Glycine max GTP-binding protein SAR1A (LOC100811178)

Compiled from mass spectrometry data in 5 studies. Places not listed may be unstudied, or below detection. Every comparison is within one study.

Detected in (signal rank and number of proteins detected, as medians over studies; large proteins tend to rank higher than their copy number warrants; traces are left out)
- leaf; #1100 of 7200 (1 study)
- tofu; #690 of 1300 (1 study)
- seed; #1400 of 3500 (1 study)
- radicle; #1500 of 3100 (1 study)
- alternative protein food; #2000 of 4300 (1 study)

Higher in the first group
- radicles of germinating soybean seeds | 50 mM CaCl2 vs water | 1.8-fold (n=3)